# Adck1 (AarF domain-containing protein kinase 1), Rattus norvegicus

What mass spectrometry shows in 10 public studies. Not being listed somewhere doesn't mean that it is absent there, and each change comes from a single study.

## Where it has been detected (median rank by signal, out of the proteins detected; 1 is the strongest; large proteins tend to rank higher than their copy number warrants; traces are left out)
* heart  no. 2500 of 6400 (3 studies, 2000 to 2500)
* heart left ventricle  no. 2300 of 3400 (1 study)
* hippocampus  no. 3700 of 8500 (2 studies)
* kidney tubules  no. 3100 of 5900 (1 study)
* left ventricle  no. 3300 of 5400 (1 study)
* neurointermediate lobe of pituitary  no. 4200 of 7300 (2 studies, 3000 to 5300)
* right ventricle  no. 3600 of 5300 (1 study)
* glomerulus  no. 3900 of 6200 (1 study)

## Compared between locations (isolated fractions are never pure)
* left atrium vs left ventricle [heart tissue of rats]: 1.7-fold lower (n=3)